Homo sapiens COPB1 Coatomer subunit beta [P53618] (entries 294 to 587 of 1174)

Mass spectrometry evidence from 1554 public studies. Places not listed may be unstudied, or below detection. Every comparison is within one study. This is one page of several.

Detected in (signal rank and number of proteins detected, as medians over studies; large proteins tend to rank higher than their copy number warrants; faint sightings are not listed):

* Huh7 cells; #520 of 6900 (13 studies, middle half 330 to 770)
* liver endothelial cells; #570 of 8400 (1 study)
* iPSC-derived cortical neurons; #460 of 5500 (2 studies, 330 to 590)
* dermal microvascular endothelial cells; #510 of 6700 (2 studies, 250 to 770)
* PL-21 cells; #480 of 5700 (1 study)
* NB4 cells; #440 of 4900 (2 studies, 410 to 470)
* SK-N-SH cells (Homo sapiens with Severe acute respiratory syndrome coronavirus 2); #430 of 4600 (1 study)
* gingival fibroblasts (Homo sapiens with Human alphaherpesvirus 1); #450 of 5200 (1 study)
* DKFZ-BT40 cells; #470 of 5600 (1 study)
* pancreatic neuroendocrine neoplasm; #530 of 7000 (1 study)
* SW480 and SW620 cells; #380 of 3700 (1 study)
* ABC-1 cells; #360 of 3300 (1 study)
* aortic smooth muscle cells; #460 of 5300 (1 study)
* HL-60 cells; #430 of 4600 (6 studies, 200 to 1200)
* UPMD2 cells; #360 of 3200 (1 study)
* KG-1 cells; #490 of 6000 (1 study)
* OE19 cells; #360 of 3200 (1 study)
* dental pulp stem cells; #420 of 4400 (1 study)
* BT-474 cells; #490 of 5800 (4 studies, 55 to 820)
* U-87 MG cells; #460 of 5200 (4 studies, 370 to 800)
* H441 cells; #560 of 7600 (3 studies, 540 to 1300)
* LN-229 cells; #340 of 2900 (1 study)
* A549 cells; #510 of 6200 (33 studies, middle half 370 to 750)
* naive T cells; #480 of 5400 (1 study)
* SK-N-BE(2) cells (Homo sapiens with Human alphaherpesvirus 3); #490 of 5600 (1 study)
* H226 cells; #370 of 3100 (1 study)
* RD cells (Homo sapiens with Enterovirus A71); #330 of 2600 (1 study)
* Ishikawa cells; #480 of 5400 (2 studies, 390 to 570)
* LNCaP cells; #460 of 5000 (8 studies, middle half 360 to 550)
* breast tumor; #420 of 4100 (7 studies, 240 to 1100)
* QBI-293 cells; #550 of 7000 (1 study)
* Caki-2 cells; #380 of 3300 (1 study)
* KGN cells; #420 of 4100 (3 studies, 240 to 460)
* PeTa cells; #400 of 3700 (1 study)
* JHOC-5 cells; #550 of 6900 (2 studies, 380 to 720)
* MOLT-4 cells; #500 of 5600 (2 studies, 450 to 540)
* pancreatic cancer cells; #520 of 6300 (3 studies, 180 to 1200)
* neural stem cells; #610 of 8400 (2 studies, 510 to 710)
* esophagus; #350 of 2800 (6 studies, 140 to 1200)
* PLB-985 cells; #510 of 5900 (1 study)
* kidney cortex; #460 of 4600 (2 studies, 320 to 590)
* foreskin fibroblasts; #370 of 3000 (3 studies, 320 to 670)
* A549 cells (Homo sapiens with Influenza A virus); #560 of 7100 (4 studies, 360 to 800)
* CD8+ CAR-T cells; #540 of 6400 (1 study)
* embryonic stem cells; #560 of 7100 (6 studies, 310 to 1400)
* cerebral organoids; #500 of 5400 (9 studies, middle half 390 to 740)
* SIG-M5 cells; #520 of 5800 (1 study)
* VCaP cells; #540 of 6300 (2 studies, 210 to 860)
* CaOV3 cells; #480 of 5000 (1 study)
* Kasumi-1 cells; #450 of 4500 (3 studies, 340 to 470)
* adipose-derived stem cells; #380 of 3100 (1 study)
* HFF-1 cells (Homo sapiens with Monkeypox virus); #370 of 3000 (1 study)
* JeKo-1 cells; #510 of 5500 (1 study)
* HepG2 cells; #520 of 5800 (21 studies, middle half 310 to 730)
* WaGa cells (Homo sapiens with Merkel cell polyomavirus); #440 of 4200 (1 study)
* endothelial colony forming cells; #620 of 8300 (1 study)
* A549 cells (Homo sapiens with Severe acute respiratory syndrome coronavirus 2); #440 of 4100 (4 studies, 340 to 770)
* pancreatic islets; #470 of 4700 (3 studies, 360 to 520)
* ACHN cells; #400 of 3400 (1 study)
* paraganglioma; #410 of 3500 (1 study)
* mature monocyte-derived dendritic cells (Homo sapiens with human herpesvirus 2); #430 of 3800 (1 study)
* CD34+ bone marrow cells; #440 of 4100 (1 study)
* NCI-H660 cells; #680 of 9500 (1 study)
* maternal-fetal contact region; #240 of 1200 (1 study)
* SK-MEL-28 cells; #580 of 7000 (2 studies, 330 to 840)
* dermal fibroblasts; #510 of 5300 (10 studies, middle half 320 to 760)
* blood platelets; #360 of 2600 (4 studies, 210 to 930)
* liver microtissues; #250 of 1300 (1 study)
* mature monocyte-derived dendritic cells; #430 of 3800 (1 study)
* kidney tubulointerstitium; #580 of 6800 (1 study)
* MelJuSo cells; #500 of 5000 (2 studies, 380 to 630)
* iPSC-derived macrophages; #480 of 4500 (4 studies, 280 to 1000)
* DU145 cells; #560 of 6200 (2 studies, 490 to 630)
* BT-549 cells; #540 of 5900 (4 studies, 280 to 1400)
* BPH1 cells; #280 of 1600 (1 study)
* colon; #470 of 4400 (7 studies, 340 to 630)
* NT2-D1 cells; #490 of 4800 (1 study)
* SK-BR-3 cells; #530 of 5600 (3 studies, 58 to 1300)
* cartilage chondrocytes; #400 of 3100 (1 study)
* tumor; #560 of 6200 (1 study)
* ileum; #430 of 3500 (1 study)
* SNU-387 cells; #570 of 6300 (2 studies, 360 to 790)
* SW1463 cells; #670 of 8600 (1 study)
* BLM cells; #630 of 7700 (1 study)
* SW48 cells; #420 of 3400 (1 study)
* astrocytes (Homo sapiens with Severe acute respiratory syndrome coronavirus 2); #540 of 5600 (1 study)
* pancreatic stellate cells; #380 of 2800 (2 studies, 280 to 480)
* SW620 cells; #510 of 5000 (6 studies, 450 to 740)
* HEK293T cells; #510 of 5100 (48 studies, middle half 410 to 720)
* umbilical vein endothelial cells; #460 of 4100 (6 studies, 270 to 860)
* iPS cells; #420 of 3400 (5 studies, 290 to 940)
* SUIT-2.028 cells; #300 of 1700 (1 study)
* pancreatic ductal adenocarcinoma xenograft (Homo sapiens with Mus musculus); #380 of 2800 (1 study)
* U937 cells; #530 of 5400 (6 studies, 300 to 1400)
* pluripotent stem cells; #550 of 5600 (1 study)
* trophectoderm-like cells; #680 of 8600 (1 study)
* MKL-1 cells (Homo sapiens with Merkel cell polyomavirus); #460 of 3900 (1 study)
* A2780 cells; #630 of 7300 (3 studies, 440 to 640)
* brown adipocytes; #410 of 3100 (1 study)
* BT-20 cells; #570 of 6000 (2 studies, 430 to 710)
* granulosa cells; #470 of 4000 (4 studies, 210 to 560)
* prostate cancer cells; #680 of 8400 (2 studies, 530 to 820)
* IGROV1 cells; #530 of 5200 (1 study)
* LX-2 cells; #630 of 7300 (2 studies, 450 to 820)
* liver metastasis; #630 of 7000 (1 study)
* H1299 cells; #640 of 7300 (3 studies, 610 to 690)
* adrenal medulla; #370 of 2400 (1 study)
* OVCAR-8 cells; #580 of 6000 (3 studies, 240 to 680)
* LS174T cells; #520 of 4700 (2 studies, 440 to 600)
* ovarian carcinoma; #500 of 4400 (1 study)
* JSQ-3 cells; #430 of 3300 (1 study)
* T24 cells; #500 of 4400 (4 studies, 160 to 1400)
* bone marrow mesenchymal progenitor cells; #440 of 3500 (1 study)
* pluripotent stem cell-derived neurons; #480 of 4100 (1 study)
* BT40 cells; #520 of 4600 (1 study)
* DAOY cells; #590 of 5900 (2 studies, 570 to 600)
* coronary artery endothelial cells; #480 of 3900 (4 studies, 81 to 2100)
* decidua; #330 of 1900 (1 study)
* liver spheroids; #470 of 3700 (2 studies, 420 to 510)
* endometrial organoids; #250 of 1100 (1 study)
* hCMEC/D3 cells; #570 of 5500 (2 studies, 550 to 600)
* midbrain organoids; #510 of 4400 (2 studies, 470 to 550)
* OE33 cells; #520 of 4600 (2 studies, 450 to 600)
* THP-1 cells; #520 of 4400 (20 studies, middle half 310 to 730)
* SK-N-BE(2) cells; #630 of 6600 (2 studies, 520 to 740)
* exocrine pancreas parenchyma; #380 of 2500 (1 study)
* HT-1080 cells; #550 of 5000 (5 studies, 320 to 870)
* monocyte-derived mature dendritic cells (Homo sapiens with Human alphaherpesvirus 2); #480 of 3900 (1 study)
* RPMI-8226 cells; #540 of 4900 (3 studies, 520 to 1000)
* 22Rv1 cells; #560 of 5100 (8 studies, middle half 350 to 810)
* monocyte-derived mature dendritic cells (Homo sapiens with Human alphaherpesvirus 1); #490 of 3900 (1 study)
* OCI-AML2 cells; #570 of 5200 (2 studies, 450 to 680)
* keratinocytes; #500 of 4100 (6 studies, 210 to 1000)
* SK-MEL-147 cells; #700 of 8000 (1 study)
* 2102Ep cells; #440 of 3200 (1 study)
* MM.1S cells; #590 of 5600 (8 studies, middle half 440 to 800)
* nasal epithelium ALI culture (Homo sapiens with Severe acute respiratory syndrome coronavirus 2); #520 of 4300 (1 study)
* lymphoma cell lines; #750 of 9100 (1 study)
* SH-SY5Y cells; #660 of 7100 (16 studies, middle half 470 to 890)
* monocyte-derived mature dendritic cells; #490 of 3900 (1 study)
* KM12C cells; #650 of 6800 (1 study)
* articular chondrocytes; #500 of 4000 (2 studies, 420 to 580)
* mature monocyte-derived dendritic cells (Homo sapiens with human herpesvirus 1); #490 of 3800 (1 study)
* Calu-3 cells; #680 of 7400 (2 studies, 610 to 760)
* HPAF-II cells; #410 of 2700 (3 studies, 390 to 440)
* metastatic tumor; #360 of 2100 (1 study)
* 1411H cells; #360 of 2100 (1 study)
* synovial membrane; #670 of 7000 (1 study)
* K562 cells; #620 of 5900 (24 studies, middle half 440 to 800)
* HEK293 cells; #600 of 5500 (52 studies, middle half 460 to 930)
* CD4+ CAR-T cells; #580 of 5100 (1 study)
* CFPAC-1 cells; #380 of 2200 (2 studies, 340 to 410)
* olfactory neuroepithelial cells; #440 of 2900 (1 study)
* A375R cells; #610 of 5600 (1 study)
* NIH:OVCAR-3 cells; #570 of 4900 (1 study)
* iPSC-derived podocytes; #470 of 3400 (1 study)
* nasal epithelium ALI culture; #540 of 4300 (1 study)
* SUIT-2 cells; #390 of 2300 (2 studies, 350 to 440)
* SK-N-SH cells (Homo sapiens with Japanese encephalitis virus); #460 of 3200 (1 study)
* peripheral blood leukocytes; #520 of 4100 (1 study)
* fibroblasts (Homo sapiens with Human betaherpesvirus 5); #680 of 6900 (1 study)
* colorectal adenoma; #600 of 5200 (2 studies, 590 to 600)
* astrocytes (Homo sapiens with Human immunodeficiency virus 1 with Severe acute respiratory syndrome coronavirus 2); #620 of 5600 (1 study)
* RD cells; #730 of 7700 (2 studies, 650 to 800)
* induced pluripotent stem cells; #690 of 7000 (20 studies, middle half 540 to 1000)
* HT-29 cells; #700 of 7100 (6 studies, 380 to 1100)
* RS4;11 cells; #640 of 5800 (1 study)
* KARPAS-45 cells; #480 of 3400 (1 study)
* HPDE cells; #420 of 2500 (1 study)
* SW480 cells; #670 of 6500 (9 studies, middle half 450 to 900)
* OVCAR-3 cells; #720 of 7300 (3 studies, 670 to 1000)
* rectal cancer; #530 of 4000 (1 study)
* bile duct; #570 of 4600 (1 study)
* CD4+ T cells; #600 of 5200 (4 studies, 460 to 1800)
* KM12SM cells; #690 of 6700 (1 study)
* iPSC-derived microglia; #580 of 4800 (4 studies, 300 to 950)
* EA.hy926 cells; #750 of 7900 (2 studies, 630 to 860)
* luminal progenitor cells; #640 of 5800 (1 study)
* OCI-AML3 cells; #560 of 4300 (3 studies, 410 to 890)
* nasal mucosa; #420 of 2400 (2 studies, 310 to 520)
* ventricular zone; #430 of 2600 (1 study)
* SK-N-SH cells; #490 of 3300 (1 study)
* olfactory mucosa; #490 of 3300 (1 study)
* prostate tumor orthograft (Homo sapiens with Mus musculus); #460 of 3000 (1 study)
* VM-Cub-1 cells; #420 of 2400 (1 study)
* Flp-In 293 cells; #750 of 7700 (1 study)
* Hs 766T cells; #420 of 2400 (2 studies, 390 to 450)
* MIA PaCa-2 cells; #620 of 5100 (13 studies, middle half 460 to 800)
* circulating osteoprogenitor cells; #460 of 2900 (1 study)
* CCRF-CEM cells; #520 of 3600 (1 study)
* MOLT-16 cells; #500 of 3400 (1 study)
* monocyte-derived dendritic cells; #400 of 2100 (1 study)
* HSB-2 cells; #500 of 3300 (1 study)
* 92-1 cells; #470 of 2900 (1 study)
* LOUCY cells; #530 of 3600 (1 study)
* 786-O cells; #380 of 1900 (2 studies, 310 to 450)
* neuroblastoma cells; #460 of 2700 (2 studies, 330 to 580)
* ALL-SIL cells; #500 of 3300 (1 study)
* iPSC-derived cardioids; #600 of 4600 (1 study)
* OPM-2 cells; #790 of 8100 (1 study)
* HMy2.C1R cells; #780 of 7700 (1 study)
* Caki-1 cells; #420 of 2200 (3 studies, 340 to 560)
* colon cancer cells; #690 of 6100 (1 study)
* lung microvascular endothelial cells; #600 of 4600 (1 study)
* EBC-1 cells; #630 of 5000 (2 studies, 480 to 770)
* CHME3 cells; #550 of 3800 (1 study)
* liver; #610 of 4700 (21 studies, middle half 500 to 880)
* U2OS cells; #630 of 5000 (19 studies, middle half 370 to 710)
* U251 cells; #660 of 5400 (3 studies, 350 to 1000)
* adrenal gland; #710 of 6300 (3 studies, 370 to 1200)
* A431/CCKBR cells; #530 of 3500 (1 study)
* iPSC-derived neurons; #740 of 6800 (6 studies, 570 to 1100)
* CHLA-266 cells; #470 of 2700 (1 study)
* AC16 cells (Homo sapiens with Severe acute respiratory syndrome coronavirus 2); #600 of 4400 (1 study)
* glioblastoma cells; #640 of 5000 (6 studies, 200 to 1200)
* SK-N-SH cells (Homo sapiens with West Nile virus); #510 of 3200 (1 study)
* 3D bone model; #530 of 3300 (1 study)
* UMRC-2 cells; #450 of 2400 (1 study)
* PEER cells; #530 of 3400 (1 study)
* jejunal enterocytes; #720 of 6200 (1 study)
* H1792 cells; #500 of 2900 (1 study)
* CD8+ T cell clones; #490 of 2800 (1 study)
* Jurkat cells; #690 of 5600 (19 studies, middle half 590 to 890)
* colon organoids; #530 of 3300 (3 studies, 240 to 660)
* N/TERT-1 keratinocytes; #770 of 6900 (1 study)
* jejunal mucosa; #740 of 6400 (1 study)
* honeycomb cyst airway; #550 of 3500 (1 study)
* A549-ACE2 cells (Homo sapiens with Severe acute respiratory syndrome-related coronavirus); #700 of 5700 (1 study)
* limbal epithelial stem cells; #590 of 4100 (1 study)
* gastric tumor tissue; #360 of 1500 (1 study)
* colorectal tumor; #590 of 4000 (5 studies, 320 to 800)
* dentate gyrus; #650 of 4900 (1 study)
* germinal vesicle oocytes; #720 of 6000 (1 study)
* thymus; #520 of 3100 (1 study)
* MDA-MB-415 cells; #590 of 4000 (1 study)
* low-grade serous ovarian carcinoma cell lines; #690 of 5500 (1 study)
* HSMM-C3 cells; #600 of 4100 (1 study)
* ileal surface epithelium; #300 of 1100 (1 study)
* hepatocytes; #560 of 3500 (7 studies, 410 to 1100)
* cardiac fibroblasts; #530 of 3200 (2 studies, 160 to 910)
* jejunal enteroids; #780 of 6700 (1 study)
* MV4-11 cells; #760 of 6300 (6 studies, 450 to 960)
* 2-cell embryo; #740 of 6100 (1 study)
* iPSC-derived dopaminergic neurons; #890 of 8800 (1 study)
* T-REx-293 cells; #800 of 7100 (2 studies, 440 to 1200)
* Ramos cells; #640 of 4500 (5 studies, 200 to 810)
* SK-HEP-1 cells; #570 of 3600 (1 study)
* HMEC-1 cells; #550 of 3300 (1 study)
* iPSC-derived cardiomyocytes; #650 of 4600 (8 studies, middle half 500 to 860)
* adipose tissue mast cells; #520 of 3000 (1 study)
* hepatocyte-like cells; #550 of 3300 (1 study)
* RCC4 cells; #760 of 6300 (1 study)
* SEM cells; #870 of 8100 (1 study)
* craniopharyngioma; #580 of 3600 (1 study)
* C3A cells; #570 of 3400 (1 study)
* skin-derived mast cells; #620 of 4100 (1 study)
* LP-1 cells; #880 of 8100 (1 study)
* pancreatic stroma; #440 of 2000 (1 study)
* induced hepatocytes; #750 of 5900 (1 study)
* proximal tubular epithelial cells; #780 of 6400 (1 study)
* pancreatic ductal adenocarcinoma cells; #370 of 1400 (1 study)
* skin; #580 of 3400 (11 studies, middle half 500 to 890)
* H460 cells; #680 of 4800 (2 studies, 420 to 940)
* activated CD4+ T cells; #580 of 3400 (1 study)
* DLD-1 cells; #610 of 3800 (9 studies, middle half 460 to 780)
* H9 embryonic stem cells; #670 of 4600 (1 study)
* CD3+ T cells; #550 of 3100 (1 study)
* HPB-ALL cells; #560 of 3200 (1 study)
* skin mast cells; #540 of 2900 (1 study)
* medulloblastoma; #870 of 7700 (2 studies, 490 to 1200)
* teratoma; #580 of 3400 (1 study)
* SK-MEL-239 cells; #680 of 4700 (1 study)
* dermis; #500 of 2500 (2 studies, 260 to 740)
* pancreatic tumor stroma; #440 of 1900 (1 study)
* iPSC-derived astrocytes; #830 of 6800 (4 studies, 470 to 1200)
* LUHMES cells; #690 of 4700 (2 studies, 470 to 910)
* LPS141 cells; #820 of 6600 (1 study)
* P12-ICHIKAWA cells; #590 of 3300 (1 study)
* breast cell lines; #490 of 2300 (1 study)
* HK-2 cells (Homo sapiens with Severe acute respiratory syndrome coronavirus 2); #670 of 4300 (1 study)
* MOLM-13 cells; #710 of 4800 (4 studies, 400 to 920)
* AC16 cells; #820 of 6500 (2 studies, 640 to 1000)
* thyroid gland; #640 of 4000 (3 studies, 250 to 850)
* HaCaT cells; #640 of 3900 (7 studies, 330 to 810)
* RH36 cells; #670 of 4300 (1 study)
* cholangiocytes; #890 of 7500 (1 study)
* meningioma; #410 of 1600 (2 studies, 330 to 490)
* ChiPS4 cells; #640 of 3900 (1 study)
* C1R cells; #490 of 2200 (1 study)
* bone marrow-derived mesenchymal stromal cells; #260 of 650 (1 study)
* NCI-H2030 cells; #780 of 5600 (2 studies, 440 to 1100)
* placental villi; #590 of 3200 (1 study)
* skin organoid epidermis; #880 of 7100 (1 study)
* IMR-90 cells; #900 of 7500 (1 study)